Uncharacterized protein (FDPS) in Cavia porcellus [H0VT68]

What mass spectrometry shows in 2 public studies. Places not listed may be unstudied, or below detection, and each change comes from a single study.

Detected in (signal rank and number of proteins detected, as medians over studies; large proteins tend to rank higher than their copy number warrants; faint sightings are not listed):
- cochlea: no. 810 of 1300 (1 study)
- retina: no. 1900 of 6600 (1 study)
- sclera: no. 2900 of 6100 (1 study)
- choroid: no. 3800 of 6700 (1 study)